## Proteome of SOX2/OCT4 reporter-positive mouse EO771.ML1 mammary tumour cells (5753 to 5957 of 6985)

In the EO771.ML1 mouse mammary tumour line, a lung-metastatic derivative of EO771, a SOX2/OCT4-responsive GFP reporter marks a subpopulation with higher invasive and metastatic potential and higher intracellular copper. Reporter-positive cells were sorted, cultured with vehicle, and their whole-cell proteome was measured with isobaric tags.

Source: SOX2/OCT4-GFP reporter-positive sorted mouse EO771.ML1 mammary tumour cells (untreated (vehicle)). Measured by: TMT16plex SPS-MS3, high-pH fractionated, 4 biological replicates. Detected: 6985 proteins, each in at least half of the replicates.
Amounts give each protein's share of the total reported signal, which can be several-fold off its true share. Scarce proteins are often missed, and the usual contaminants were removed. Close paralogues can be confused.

gene name,protein,amount (ppm)
Itpr2,"Inositol 1,4,5-trisphosphate-gated calcium channel ITPR2",22
Aldh4a1,"Delta-1-pyrroline-5-carboxylate dehydrogenase, mitochondrial",22
Klhl7,"Kelch-like 7 (Drosophila), isoform CRA_c",22
Arhgap31,Rho GTPase-activating protein 31,22
Poc5,Centrosomal protein POC5,22
Rnf10,E3 ubiquitin-protein ligase RNF10,22
Cmc1,COX assembly mitochondrial protein,22
Dph5,Diphthine methyl ester synthase,22
Yju2b,Probable splicing factor YJU2B,22
Bola1,BolA-like protein 1,22
Pole3,DNA polymerase epsilon subunit 3,22
Sphk2,Sphingosine kinase 2,22
Rassf5,Ras association domain-containing protein 5,22
Dnajb14,DnaJ homolog subfamily B member 14,22
Srsf7,Serine/arginine-rich-splicing factor 7,22
Troap,Tastin,22
C3,Complement C3,22
Dnm1,Dynamin-1,22
Rad9a,Cell cycle checkpoint control protein RAD9A,22
Pdxp,Chronophin,22
Gamt,Guanidinoacetate N-methyltransferase,21
Fabp3,"Fatty acid-binding protein, heart",21
Pld3,5'-3' exonuclease PLD3,21
Cir1,Corepressor interacting with RBPJ 1,21
Casp2,Caspase-2,21
Sept7,Septin 7,21
Kat5,Histone acetyltransferase,21
Kmt2d,Histone-lysine N-methyltransferase,21
Rhoc,Rho-related GTP-binding protein RhoC,21
Iqcb1,IQ calmodulin-binding motif-containing protein 1,21
Iba57,"Iron-sulfur cluster assembly factor IBA57, mitochondrial",21
Mlf2,Uncharacterized protein,21
Cwc25,Pre-mRNA-splicing factor CWC25 homolog,21
Gdpgp1,GDP-D-glucose phosphorylase 1,21
Taf8,Transcription initiation factor TFIID subunit 8,21
Mastl,Serine/threonine-protein kinase greatwall,21
Lrif1,Ligand-dependent nuclear receptor-interacting factor 1,21
Mllt3,Protein AF-9,21
Ddr1,Receptor-like tyrosine kinase,21
Simc1,SUMO-interacting motif-containing protein 1,21
Zfp407,"MCG1556, isoform CRA_b",21
Slc35e1,Solute carrier family 35 member E1,21
Terf1,Telomeric repeat-binding factor 1,21
Paat,ATPase PAAT,21
Gstcd,Glutathione S-transferase C-terminal domain-containing protein,21
Plgrkt,Plasminogen receptor (KT),21
Cdk2ap1,Cyclin-dependent kinase 2-associated protein 1,21
Syngr2,Synaptogyrin-2,21
Gtf2a1,Gtf2a1 protein,21
Cep120,Centrosomal protein of 120 kDa,21
Itgb5,Integrin beta,21
Bmi1,RING-type domain-containing protein,21
Lztr1,Uncharacterized protein,21
Gdap2,Ganglioside-induced differentiation-associated protein 2,21
Dap,Death-associated protein 1,21
Gab2,GRB2-associated-binding protein 2,21
Cdk16,PCTAIRE-motif protein kinase 1,21
OTTMUSPWKG00059395,"Schlafen family member 10 homologue, isoform 2",21
Wee1,Wee1-like protein kinase,21
Traf5,TNF receptor-associated factor 5,21
Polr3f,DNA-directed RNA polymerase III subunit RPC6,21
Csgalnact2,Chondroitin sulfate N-acetylgalactosaminyltransferase 2,21
Clasrp,CLK4-associating serine/arginine rich protein,21
Irs2,Insulin receptor substrate 2,21
Eml5,Eml5 protein,21
Chtop,Chromatin target of PRMT1 protein,21
Xxylt1,Xyloside xylosyltransferase 1,21
Atxn1l,Ataxin-1-like,21
Gm28043,E3 ubiquitin-protein ligase RNF8,21
Twsg1,Twisted gastrulation protein homolog 1,21
Coq4,"Ubiquinone biosynthesis protein COQ4 homolog, mitochondrial",20
Sox9,MKIAA4243 protein,20
Banf1,Barrier-to-autointegration factor,20
Nck2,Cytoplasmic protein NCK2,20
Fam234a,Protein FAM234A,20
Eif4ebp2,Eukaryotic translation initiation factor 4E-binding protein 2,20
Nckipsd,NCK-interacting protein with SH3 domain,20
Xpnpep3,Xaa-Pro aminopeptidase 3,20
Rps27l,Small ribosomal subunit protein eS27-like,20
Cript,Cysteine-rich PDZ-binding protein,20
Slpi,Antileukoproteinase,20
Cbll1,E3 ubiquitin-protein ligase Hakai,20
Acvr2a,Serine/threonine-protein kinase receptor,20
Stxbp5,Syntaxin-binding protein 5,20
Hsh2d,Hematopoietic SH2 domain-containing protein,20
Zfyve21,Zinc finger FYVE domain-containing protein 21,20
Fdxr,"NADPH:adrenodoxin oxidoreductase, mitochondrial",20
Cdk10,Cyclin-dependent kinase 10,20
Tmem198b,Transmembrane protein 198b,20
Nagpa,NAGPA domain-containing protein,20
Urgcp,MKIAA1507 protein,20
Mmaa,"Methylmalonic aciduria type A homolog, mitochondrial",20
Nr2c1,Nuclear receptor subfamily 2 group C member 1,20
Mtcl1,Microtubule cross-linking factor 1,20
1810008A18Rik,"RIKEN cDNA 1810008A18, isoform CRA_a",20
Cd109,CD109 antigen,20
Ccdc59,Thyroid transcription factor 1-associated protein 26,20
Smad1,Mothers against decapentaplegic homolog 1,20
Msl3,MSL complex subunit 3,20
Echdc2,"Enoyl-CoA hydratase domain-containing protein 2, mitochondrial",20
Vav2,Guanine nucleotide exchange factor VAV2,20
Sec11a,Signal peptidase complex catalytic subunit SEC11,20
Ppp1cc,Serine/threonine-protein phosphatase PP1-gamma catalytic subunit,20
Sumo1,Small ubiquitin-related modifier 1,20
Dtd1,D-aminoacyl-tRNA deacylase 1,20
Tmx2,Thioredoxin-related transmembrane protein 2,20
Lrrc1,Leucine-rich repeat-containing protein 1,20
Tmem237,Transmembrane protein 237,20
Spred2,"Sprouty-related, EVH1 domain-containing protein 2",20
Ndst1,Bifunctional heparan sulfate N-deacetylase/N-sulfotransferase 1,20
Ypel5,Protein yippee-like 5,20
Srp14,Signal recognition particle 14 kDa protein,20
Gan,Gigaxonin,20
Snx16,Sorting nexin-16,20
Haus8,HAUS augmin-like complex subunit 8,20
Birc5,Baculoviral IAP repeat-containing protein 5,20
Mpnd,MPN domain-containing protein,20
Surf4,"Surfeit gene 4, isoform CRA_a",20
Lmo4,"LIM domain only 4, isoform CRA_a",20
Gm56451,"Predicted gene, 56451",20
Cyth3,Uncharacterized protein,20
Vrk3,Protein kinase domain-containing protein,20
Timm29,Mitochondrial import inner membrane translocase subunit Tim29,20
Glrx2,Glrx2 protein,20
Gnptg,N-acetylglucosamine-1-phosphotransferase subunit gamma,20
Med9,Mediator of RNA polymerase II transcription subunit 9,20
Sirt6,NAD-dependent protein deacylase sirtuin-6,20
Gtf3c6,General transcription factor 3C polypeptide 6,19
4632419I22Rik,4632419I22Rik protein,19
Tmed8,Protein TMED8,19
Yipf5,Protein YIPF5,19
2010204K13Rik,CIP7,19
Cox5a,"Cytochrome c oxidase subunit 5A, mitochondrial",19
Tfb2m,rRNA adenine N(6)-methyltransferase,19
Rab3ip,"RAB3A interacting protein, isoform CRA_b",19
Atad2b,"ATPase family, AAA domain-containing 2B",19
Rnf121,E3 ubiquitin ligase Rnf121,19
Senp8,ULP_PROTEASE domain-containing protein,19
Dtx2,Probable E3 ubiquitin-protein ligase DTX2,19
Zfp276,Zinc finger protein (C2H2 type) 276,19
Mxra7,Matrix-remodeling-associated protein 7,19
Ahdc1,Transcription factor Gibbin,19
Agpat1,1-acyl-sn-glycerol-3-phosphate acyltransferase alpha,19
Wipf2,WAS/WASL-interacting protein family member 2,19
Clmp,CXADR-like membrane protein,19
Ndufa3,NADH dehydrogenase [ubiquinone] 1 alpha subcomplex subunit 3,19
Pdpr,"Pyruvate dehydrogenase phosphatase regulatory subunit, mitochondrial",19
Trappc1,"Trafficking protein particle complex 1, isoform CRA_b",19
Znrf2,E3 ubiquitin-protein ligase ZNRF2,19
Mlx,"MAX-like protein X, isoform CRA_b",19
Gypc,Glycophorin-C,19
Zbtb12,Zinc finger and BTB domain-containing 12,19
Gorasp1,GRASP55_65 domain-containing protein,19
Tmem50a,Transmembrane protein 50A,19
Ndufaf8,NADH dehydrogenase [ubiquinone] 1 alpha subcomplex assembly factor 8,19
Bora,Protein aurora borealis,19
Sh3bgrl3,SH3 domain-binding glutamic acid-rich-like protein 3,19
Mterf4,"Transcription termination factor 4, mitochondrial",19
Slc4a2,Anion exchange protein,19
Fbxl18,F-box domain-containing protein,19
Macir,Macrophage immunometabolism regulator,19
Nprl3,GATOR1 complex protein NPRL3,19
Akr1b7,Aldo-keto reductase family 1 member B7,19
Capn7,Calpain-7,19
Hip1r,Huntingtin-interacting protein 1-related protein,19
Dhcr7,7-dehydrocholesterol reductase,19
Pan3,PAN2-PAN3 deadenylation complex subunit Pan3,19
Csl,Citrate synthase,19
Trabd,TraB domain-containing protein,19
Mef2a,Myocyte-specific enhancer factor 2A,19
Snupn,Snurportin-1,19
Paip2b,Poly(A) binding protein interacting protein 2B,19
Coa3,"Cytochrome c oxidase assembly factor 3 homolog, mitochondrial",19
Med26,Mediator of RNA polymerase II transcription subunit 26,19
Exo1,Exonuclease 1,19
Slc52a2,"Solute carrier family 52, riboflavin transporter, member 2",19
Stx3,Syntaxin-3,19
Pdcd6,Programmed cell death protein 6,19
Pdcl,Phosducin domain-containing protein,19
Fam210a,Protein FAM210A,19
Gxylt1,Glucoside xylosyltransferase 1,19
Nfatc2ip,NFATC2-interacting protein,19
Pdss2,All trans-polyprenyl-diphosphate synthase PDSS2,19
4931406P16Rik,DUF4745 domain-containing protein,19
Arl13b,ADP-ribosylation factor-like protein 13B,19
Ankrd13a,Ankyrin repeat domain-containing protein 13A,19
Sccpdh,Sacchrp_dh_NADP domain-containing protein,19
Get4,Golgi to ER traffic protein 4 homolog,19
Nbeal1,Neurobeachin-like 1,19
Tex19.1,Testis-expressed protein 19.1,19
Ncoa7,Nuclear receptor coactivator 7,18
Poc1a,POC1 centriolar protein homolog A,18
Wdr47,WD repeat-containing protein 47,18
Ovca2,Esterase OVCA2,18
Fem1c,Protein fem-1 homolog C,18
Pms1,"PMS1 homolog 1, mismatch repair system component",18
Rnf19a,E3 ubiquitin-protein ligase RNF19A,18
Spsb2,SPRY domain-containing SOCS box protein 2,18
Vps72,Vacuolar protein sorting-associated protein 72 homolog,18
Mrpl20,"39S ribosomal protein L20, mitochondrial",18
Gipc3,PDZ domain-containing protein GIPC3,18
Mgst3,"Glutathione S-transferase 3, mitochondrial",18
Rbm3,RNA-binding protein 3,18
Tnrc6c,Trinucleotide repeat-containing gene 6C protein,18
Znhit2,"Zinc finger, HIT domain containing 2",18